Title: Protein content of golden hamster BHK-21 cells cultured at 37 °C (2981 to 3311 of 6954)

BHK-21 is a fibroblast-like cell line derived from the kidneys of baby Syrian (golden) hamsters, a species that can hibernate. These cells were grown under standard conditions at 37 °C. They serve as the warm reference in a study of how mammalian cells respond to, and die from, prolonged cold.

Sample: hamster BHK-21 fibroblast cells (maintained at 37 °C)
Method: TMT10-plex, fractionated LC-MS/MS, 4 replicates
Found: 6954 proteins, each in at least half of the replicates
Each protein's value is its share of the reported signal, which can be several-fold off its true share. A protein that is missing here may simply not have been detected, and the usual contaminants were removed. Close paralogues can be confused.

rank	gene	description	share (ppm)
2981	Eef2k	Eukaryotic elongation factor 2 kinase	65
2982	Abt1	Activator of basal transcription 1	65
2983	Pafah1b3	Platelet-activating factor acetylhydrolase IB subunit alpha1	65
2984	Lrrc8d	Volume-regulated anion channel subunit LRRC8D	65
2985	Wdfy1	WD repeat and FYVE domain-containing protein 1	65
2986	Pfdn6	Prefoldin subunit 6	65
2987	Med17	Mediator of RNA polymerase II transcription subunit 17	65
2988	Mtmr2	Myotubularin-related protein 2	65
2989	Nelfe	Negative elongation factor E	65
2990	Pacsin3	Protein kinase C and casein kinase substrate in neurons protein 3	65
2991	Prc1	Protein regulator of cytokinesis 1	65
2992	Casp8	Caspase-8 isoform X1	64
2993	Smarcd3	SWI/SNF-related matrix-associated actin-dependent regulator of chromatin subfamily D member 3 isoform X2	64
2994	Dmap1	DNA methyltransferase 1-associated protein 1	64
2995	Thyn1	Thymocyte nuclear protein 1	64
2996	Appl1	DCC-interacting protein 13-alpha	64
2997	Ccpg1	Cell cycle progression protein 1 isoform X4	64
2998	LOC101829167	Cystatin-C-like	64
2999	Rbpj	Recombining binding protein suppressor of hairless isoform X1	64
3000	Sorbs3	Vinexin isoform X6	64
3001	Bcar1	Breast cancer anti-estrogen resistance protein 1 isoform X4	64
3002	Ppp2r5c	Serine/threonine-protein phosphatase 2A 56 kDa regulatory subunit	64
3003	Cnpy4	Protein canopy homolog 4	64
3004	Mtx2	Metaxin-2 isoform X1	64
3005	LOC110343207	E3 ubiquitin-protein ligase	64
3006	Gcat	2-amino-3-ketobutyrate coenzyme A ligase mitochondrial	64
3007	Dnm2	Dynamin-2 isoform X3	64
3008	Arhgap10	Rho GTPase-activating protein 10	64
3009	Rab33b	Ras-related protein Rab-33B	64
3010	Mtch1	Mitochondrial carrier homolog 1 isoform X2	64
3011	Kif13b	Kinesin-like protein KIF13B isoform X1	64
3012	Eif4e2	Eukaryotic translation initiation factor 4E type 2 isoform X2	64
3013	Nsun5	Probable 28S rRNA (Cytosine-C(5))-methyltransferase isoform X1	64
3014	Trim33	E3 ubiquitin-protein ligase TRIM33	64
3015	Rnmt	mRNA cap guanine-N7 methyltransferase	64
3016	LOC101839320	Claudin	64
3017	Mark3	non-specific serine/threonine protein kinase	64
3018	Arid1b	AT-rich interactive domain-containing protein 1B	64
3019	Itga7	Integrin alpha-7 isoform X2	64
3020	Ptar1	Protein prenyltransferase alpha subunit repeat-containing protein 1	64
3021	Mtg1	Mitochondrial GTPase 1	64
3022	Nelfcd	Negative elongation factor C/D isoform X3	64
3023	Pcnt	Pericentrin	64
3024	LOC101839542	Transcription initiation factor IIF subunit alpha	63
3025	Mrpl58	Large ribosomal subunit protein mL62	63
3026	Ppm1a	Protein phosphatase 1A	63
3027	Pdp1	[Pyruvate dehydrogenase [acetyl-transferring]]-phosphatase 1 mitochondrial	63
3028	LOC110340397	RNA helicase	63
3029	Rab13	Ras-related protein Rab-13	63
3030	Becn1	Beclin-1	63
3031	LOC101840349	Ribonuclease	63
3032	Snx9	Sorting nexin	63
3033	Cwc15	Spliceosome-associated protein CWC15 homolog	63
3034	Ube2j1	E2 ubiquitin-conjugating enzyme	63
3035	Ythdf2	YTH domain-containing family protein	63
3036	CUNH9orf64	Queuosine 5'-phosphate N-glycosylase/hydrolase	63
3037	Mgat4b	Alpha-1 3-mannosyl-glycoprotein 4-beta-N-acetylglucosaminyltransferase B	63
3038	Wdr70	WD repeat-containing protein 70	63
3039	Get4	Golgi to ER traffic protein 4 homolog isoform X2	63
3040	Ints10	Integrator complex subunit 10	63
3041	Ppp1r21	Protein phosphatase 1 regulatory subunit 21	63
3042	Spen	Msx2-interacting protein isoform X2	63
3043	LOC101832546	Mitochondrial import receptor subunit TOM20 homolog	63
3044	Ndufs6	NADH dehydrogenase [ubiquinone] iron-sulfur protein 6 mitochondrial	63
3045	Agfg1	Arf-GAP domain and FG repeat-containing protein 1 isoform X5	63
3046	Atp11c	Phospholipid-transporting ATPase	63
3047	Wdr37	WD repeat-containing protein 37	63
3048	Acad10	Acyl-CoA dehydrogenase family member 10	63
3049	Spcs1	Signal peptidase complex subunit 1	63
3050	Srgap2	SLIT-ROBO Rho GTPase-activating protein 2 isoform X5	63
3051	Slc7a1	High affinity cationic amino acid transporter 1 isoform X1	63
3052	LOC101844135	Mitochondrial import inner membrane translocase subunit TIM23	63
3053	Cog8	Conserved oligomeric Golgi complex subunit 8	63
3054	Wars2	tryptophan--tRNA ligase	63
3055	Ccdc12	Coiled-coil domain-containing protein 12	63
3056	LOC101826868	Inverted formin-2-like isoform X1	63
3057	Atad1	Outer mitochondrial transmembrane helix translocase	63
3058	Jsrp1	Junctional sarcoplasmic reticulum protein 1 isoform X2	63
3059	Rbm3	RNA-binding protein 3 isoform X2	63
3060	Stard13	StAR-related lipid transfer protein 13 isoform X1	62
3061	Stx4	Syntaxin-4 isoform X2	62
3062	Gpd1l	Glycerol-3-phosphate dehydrogenase	62
3063	CUNH19orf47	Uncharacterized protein C19orf47 homolog	62
3064	Lrrc57	Leucine-rich repeat-containing protein 57 isoform X1	62
3065	LOC101832615	Interferon-stimulated 20 kDa exonuclease-like 2	62
3066	Phka2	Phosphorylase b kinase regulatory subunit	62
3067	LOC106022605	Unconventional myosin-Ig-like	62
3068	Znf830	Zinc finger protein 830	62
3069	Dpp9	dipeptidyl-peptidase IV	62
3070	Slc9a3r1	Na(+)/H(+) exchange regulatory cofactor NHE-RF	62
3071	Pdzd8	PDZ domain-containing protein 8 isoform X2	62
3072	Tom1	Target of Myb protein 1 isoform X2	62
3073	Comtd1	Catechol O-methyltransferase domain-containing protein 1	62
3074	Plau	Urokinase-type plasminogen activator	62
3075	LOC101832360	Histone H1x	62
3076	Cactin	Splicing factor Cactin	62
3077	Frmd4a	FERM domain-containing protein 4A isoform X3	62
3078	Mmaa	Methylmalonic aciduria type A protein mitochondrial	62
3079	Psmg2	Proteasome assembly chaperone 2	62
3080	Tmem230	Transmembrane protein 230	62
3081	Ggcx	Vitamin K-dependent gamma-carboxylase	62
3082	Rpl35a	Large ribosomal subunit protein eL33	62
3083	Htra2	Serine protease HTRA2 mitochondrial	62
3084	Tango6	Transport and Golgi organization protein 6 homolog	62
3085	Synj1	phosphoinositide 5-phosphatase	62
3086	Hexim1	Protein HEXIM1	62
3087	Mcat	Malonyl-CoA-acyl carrier protein transacylase mitochondrial	62
3088	Mrpl48	39S ribosomal protein L48 mitochondrial	62
3089	Stx3	Syntaxin-3 isoform X1	62
3090	Ccdc50	Coiled-coil domain-containing protein 50 isoform X3	62
3091	Med23	Mediator of RNA polymerase II transcription subunit 23	62
3092	Haus6	HAUS augmin-like complex subunit 6	61
3093	Hagh	Hydroxyacylglutathione hydrolase mitochondrial	61
3094	LOC101824618	NADH-cytochrome b5 reductase	61
3095	Tollip	Toll-interacting protein	61
3096	Bche	Carboxylic ester hydrolase	61
3097	Thoc6	THO complex subunit 6 homolog isoform X2	61
3098	Sdhaf4	Succinate dehydrogenase assembly factor 4 mitochondrial	61
3099	Vps33b	Vacuolar protein sorting-associated protein 33B	61
3100	Mrps34	28S ribosomal protein S34 mitochondrial	61
3101	Ccnt2	Cyclin-T2 isoform X3	61
3102	Naglu	Alpha-N-acetylglucosaminidase	61
3103	Pinx1	PIN2/TERF1-interacting telomerase inhibitor 1 isoform X2	61
3104	Oxr1	Oxidation resistance protein 1	61
3105	Sestd1	SEC14 domain and spectrin repeat-containing protein 1	61
3106	Rabgap1l	Rab GTPase-activating protein 1-like	61
3107	Add3	Gamma-adducin isoform X2	61
3108	Fth1	Ferritin	61
3109	Ublcp1	Ubiquitin-like domain-containing CTD phosphatase 1	61
3110	Amfr	E3 ubiquitin-protein ligase AMFR	61
3111	LOC101834439	E3 ubiquitin-protein transferase MAEA	61
3112	Nudt9	ADP-ribose pyrophosphatase mitochondrial isoform X2	61
3113	Tbc1d10b	TBC1 domain family member 10B	61
3114	Ctbp2	C-terminal-binding protein 2 isoform X1	61
3115	LOC106023269	Vitamin K-dependent gamma-carboxylase-like	61
3116	Dip2b	Disco-interacting protein 2 homolog B	61
3117	Tmem209	Transmembrane protein 209	61
3118	Tbl1x	F-box-like/WD repeat-containing protein TBL1X isoform X1	61
3119	Suz12	Polycomb protein SUZ12	61
3120	Pcf11	Pre-mRNA cleavage complex 2 protein Pcf11 isoform X2	61
3121	Spryd7	SPRY domain-containing protein 7	60
3122	Nfic	Nuclear factor 1	60
3123	CUNH11orf54	Ester hydrolase C11orf54 homolog	60
3124	Txndc9	Thioredoxin domain-containing protein 9	60
3125	LOC101838645	NADP-dependent malic enzyme-like	60
3126	Apoo	MICOS complex subunit	60
3127	Riox2	Bifunctional lysine-specific demethylase and histidyl-hydroxylase	60
3128	Tmx2	Thioredoxin-related transmembrane protein 2	60
3129	Atpaf1	ATP synthase mitochondrial F1 complex assembly factor 1	60
3130	Ier3ip1	Immediate early response 3-interacting protein 1	60
3131	Terf2ip	Telomeric repeat-binding factor 2-interacting protein 1	60
3132	Pam	Peptidyl-glycine alpha-amidating monooxygenase isoform X4	60
3133	Ipo8	Importin-8 isoform X2	60
3134	Tmem87a	Transmembrane protein 87A	60
3135	Tbc1d5	TBC1 domain family member 5 isoform X1	60
3136	Ythdc1	YTH domain-containing family protein	60
3137	Bmp1	Metalloendopeptidase	60
3138	Trove2	60 kDa SS-A/Ro ribonucleoprotein	60
3139	Soga1	Protein SOGA1 isoform X1	60
3140	Atg16l1	Autophagy-related protein 16-1	60
3141	Dapk3	Death-associated protein kinase 3 isoform X2	60
3142	Soat1	O-acyltransferase	60
3143	Fam173b	Protein FAM173B	60
3144	Atp11b	Phospholipid-transporting ATPase	60
3145	Dnajb6	DnaJ homolog subfamily B member 6	59
3146	LOC101826763	Histone H1.2	59
3147	Naa11	N-terminal amino-acid N(alpha)-acetyltransferase NatA	59
3148	Tut1	Speckle targeted PIP5K1A-regulated poly(A) polymerase	59
3149	Bola3	BolA-like protein 3	59
3150	Alad	Delta-aminolevulinic acid dehydratase	59
3151	Ctdp1	RNA polymerase II subunit A C-terminal domain phosphatase	59
3152	Kiaa0391	Mitochondrial ribonuclease P catalytic subunit	59
3153	Ube2h	E2 ubiquitin-conjugating enzyme	59
3154	Serpinb1	Leukocyte elastase inhibitor	59
3155	Irf2bp2	Interferon regulatory factor 2-binding protein 2 isoform X1	59
3156	Fkbp11	peptidylprolyl isomerase	59
3157	Jup	Junction plakoglobin	59
3158	Timmdc1	Complex I assembly factor TIMMDC1 mitochondrial	59
3159	Sugp1	SURP and G-patch domain-containing protein 1	59
3160	Tmem165	GDT1 family protein	59
3161	Tcp11l1	T-complex protein 11-like protein 1	59
3162	Rps27a	Ubiquitin-ribosomal protein eS31 fusion protein	59
3163	Zmym2	Zinc finger MYM-type protein 2	59
3164	Atg7	Ubiquitin-like modifier-activating enzyme ATG7	59
3165	Cstf2	Cleavage stimulation factor subunit 2 isoform X3	59
3166	Wdr77	Methylosome protein WDR77	58
3167	Lamb2	Laminin subunit beta-2 isoform X3	58
3168	Alg11	GDP-Man:Man(3)GlcNAc(2)-PP-Dol alpha-1 2-mannosyltransferase	58
3169	Rin1	Ras and Rab interactor 1	58
3170	Ada	Adenosine deaminase	58
3171	Ptprs	protein-tyrosine-phosphatase	58
3172	Atp5j2	ATP synthase subunit f mitochondrial	58
3173	Tubb4b	Tubulin beta chain	58
3174	Ndufb4	NADH dehydrogenase [ubiquinone] 1 beta subcomplex subunit 4	58
3175	Pea15	Astrocytic phosphoprotein PEA-15	58
3176	Myzap	Myocardial zonula adherens protein isoform X1	58
3177	Prpf39	Pre-mRNA-processing factor 39 isoform X1	58
3178	Rras	Ras-related protein R-Ras	58
3179	Fads1	Fatty acid desaturase 1 isoform X1	58
3180	Rdh14	Retinol dehydrogenase 14	58
3181	Rap1b	small monomeric GTPase	58
3182	Rel	Proto-oncogene c-Rel	58
3183	LOC101844081	Alpha-2-macroglobulin-like	58
3184	Ppp1ca	Serine/threonine-protein phosphatase	58
3185	Rfx5	DNA-binding protein RFX5	58
3186	Vangl1	Vang-like protein	58
3187	Pdk1	Protein-serine/threonine kinase	58
3188	Haus5	HAUS augmin-like complex subunit 5	58
3189	Mettl14	N6-adenosine-methyltransferase non-catalytic subunit	58
3190	Hcfc2	Host cell factor 2	58
3191	Hacd2	Very-long-chain (3R)-3-hydroxyacyl-CoA dehydratase	58
3192	Haus3	HAUS augmin-like complex subunit 3	58
3193	Sdhc	Succinate dehydrogenase cytochrome b560 subunit mitochondrial	58
3194	Dhrs7b	Dehydrogenase/reductase SDR family member 7B	58
3195	Vti1b	Vesicle transport through interaction with t-SNAREs homolog 1B	58
3196	Sf3b4	Splicing factor 3B subunit 4	57
3197	LOC101844724	MAP7 domain-containing protein 1-like	57
3198	Mrpl24	Large ribosomal subunit protein uL24m	57
3199	Itm2c	Integral membrane protein 2	57
3200	Aak1	AP2-associated protein kinase 1 isoform X2	57
3201	Dnaaf5	Dynein assembly factor 5 axonemal	57
3202	Nudcd1	NudC domain-containing protein 1	57
3203	Mars2	Methionine--tRNA ligase mitochondrial	57
3204	Ptgr2	Prostaglandin reductase 2	57
3205	Ghitm	Growth hormone-inducible transmembrane protein	57
3206	Vps53	Vacuolar protein sorting-associated protein 53 homolog	57
3207	Peak1	Pseudopodium-enriched atypical kinase 1	57
3208	Txnl4a	Thioredoxin-like protein	57
3209	Yy1	Transcriptional repressor protein YY1	57
3210	LOC106022937	Low-density lipoprotein receptor-related protein 4-like	57
3211	Synpo	Synaptopodin isoform X3	57
3212	Morf4l2	Mortality factor 4-like protein 2	57
3213	Riok3	Serine/threonine-protein kinase RIO3	57
3214	Hmmr	Hyaluronan mediated motility receptor isoform X2	57
3215	Tle3	Transducin-like enhancer protein 3 isoform X12	57
3216	Ptges2	Prostaglandin E synthase 2	57
3217	Lias	Lipoyl synthase mitochondrial	57
3218	Dctn5	Dynactin subunit 5	57
3219	Cenpe	Centromere-associated protein E	57
3220	LOC101842215	Serpin B6	57
3221	Nipsnap1	Protein NipSnap homolog 1	57
3222	LOC101835697	Suppressor of SWI4 1 homolog	57
3223	Arhgap35	Rho GTPase-activating protein 35	56
3224	Cdk17	Cyclin-dependent kinase 17	56
3225	Pgls	6-phosphogluconolactonase	56
3226	Dcaf8	DDB1- and CUL4-associated factor 8	56
3227	Vtn	Vitronectin	56
3228	Ubp1	Upstream-binding protein 1 isoform X1	56
3229	Atad2	ATPase family AAA domain-containing protein 2	56
3230	Epm2aip1	EPM2A-interacting protein 1	56
3231	Apip	Methylthioribulose-1-phosphate dehydratase	56
3232	Map4k5	non-specific serine/threonine protein kinase	56
3233	Phf2	Lysine-specific demethylase PHF2	56
3234	Pde12	2' 5'-phosphodiesterase 12	56
3235	Sptlc1	Serine palmitoyltransferase 1	56
3236	Irs1	Insulin receptor substrate 1	56
3237	Elmsan1	ELM2 and SANT domain-containing protein 1 isoform X1	56
3238	Nutf2	Nuclear transport factor 2	56
3239	Tmem11	Transmembrane protein 11 mitochondrial isoform X1	56
3240	Epb41	Protein 4.1	56
3241	Med12	Mediator of RNA polymerase II transcription subunit 12 isoform X2	56
3242	Bcat1	Branched-chain-amino-acid aminotransferase	56
3243	Pdgfc	Platelet-derived growth factor C	56
3244	Pank4	4'-phosphopantetheine phosphatase	56
3245	Tefm	Transcription elongation factor mitochondrial	56
3246	Rps6ka5	Ribosomal protein S6 kinase	56
3247	Cisd3	CDGSH iron-sulfur domain-containing protein 3 mitochondrial	56
3248	Ppm1b	protein-serine/threonine phosphatase	56
3249	Fmn1	Formin-1 isoform X3	56
3250	Rpl22	Large ribosomal subunit protein eL22	56
3251	Trim72	Tripartite motif-containing protein 72	56
3252	Nars2	asparagine--tRNA ligase	56
3253	Stk25	non-specific serine/threonine protein kinase	56
3254	Ndufs4	NADH dehydrogenase [ubiquinone] iron-sulfur protein 4 mitochondrial	56
3255	Ndufa3	NADH dehydrogenase [ubiquinone] 1 alpha subcomplex subunit 3	55
3256	Lyrm4	LYR motif-containing protein 4 isoform X2	55
3257	Cdc42bpa	non-specific serine/threonine protein kinase	55
3258	Denr	Density-regulated protein	55
3259	Noa1	Nitric oxide-associated protein 1 isoform X1	55
3260	Ogfod1	Prolyl 3-hydroxylase OGFOD1	55
3261	Atp5i	ATP synthase subunit e mitochondrial	55
3262	Itch	E3 ubiquitin-protein ligase	55
3263	Slc7a6	Y+L amino acid transporter 2	55
3264	Adprhl2	ADP-ribosylhydrolase ARH3	55
3265	Itih2	inter-alpha-trypsin inhibitor heavy chain H2 precursor	55
3266	LOC101836188	Eukaryotic translation initiation factor 4E	55
3267	Zranb2	Zinc finger Ran-binding domain-containing protein 2	55
3268	LOC101828360	Large ribosomal subunit protein eL29	55
3269	Tmbim6	Bax inhibitor 1	55
3270	Baiap2l1	Brain-specific angiogenesis inhibitor 1-associated protein 2-like protein 1	55
3271	Pter	Phosphotriesterase-related protein	55
3272	Scaf8	Protein SCAF8	55
3273	Phc2	Polyhomeotic-like protein 2 isoform X4	55
3274	Ociad1	OCIA domain-containing protein 1	55
3275	LOC101834868	Rano class II histocompatibility antigen A beta chain-like	55
3276	Ezh2	Histone-lysine N-methyltransferase EZH2	55
3277	Kif20b	Kinesin-like protein KIF20B isoform X1	55
3278	LOC101834153	High mobility group protein B1-like	55
3279	Sypl1	Synaptophysin-like protein 1	55
3280	Sytl4	Synaptotagmin-like protein 4 isoform X1	55
3281	Nectin1	Nectin-1	55
3282	Arhgap17	Rho GTPase-activating protein 17	55
3283	Nadk2	NAD kinase 2 mitochondrial	55
3284	Slc25a22	Mitochondrial glutamate carrier 1	55
3285	Reep4	Receptor expression-enhancing protein	55
3286	LOC101832562	F-box only protein 6	55
3287	Prkacb	cAMP-dependent protein kinase	55
3288	Qki	KH domain-containing RNA-binding protein QKI	55
3289	Parl	Presenilin-associated rhomboid-like protein mitochondrial	55
3290	Tsta3	GDP-L-fucose synthase	55
3291	Anp32a	Acidic leucine-rich nuclear phosphoprotein 32 family member	55
3292	Ankle2	Ankyrin repeat and LEM domain-containing protein 2 isoform X1	54
3293	Tpmt	Thiopurine S-methyltransferase	54
3294	Afap1	Actin filament-associated protein 1 isoform X1	54
3295	Rab11fip1	Rab11 family-interacting protein 1 isoform X1	54
3296	Znf609	Zinc finger protein 609 isoform X3	54
3297	Ccnh	Cyclin-H	54
3298	Stk26	non-specific serine/threonine protein kinase	54
3299	Zswim8	Zinc finger SWIM domain-containing protein 8 isoform X7	54
3300	LOC101834080	Inositol hexakisphosphate and diphosphoinositol-pentakisphosphate kinase	54
3301	LOC110342723	KH domain-containing RNA-binding signal transduction-associated protein 1-like	54
3302	Mmgt1	Membrane magnesium transporter	54
3303	LOC101833926	Tumor necrosis factor receptor superfamily member 10B	54
3304	Fnbp1	Formin-binding protein 1 isoform X7	54
3305	Lancl1	Glutathione S-transferase LANCL1	54
3306	ORP5	Oxysterol-binding protein	54
3307	Hook1	Protein Hook homolog 1	54
3308	Mpi	Mannose-6-phosphate isomerase	54
3309	Pigg	GPI ethanolamine phosphate transferase 2	54
3310	Pld1	Phospholipase	54
3311	Cdk2ap1	Cyclin-dependent kinase 2-associated protein	54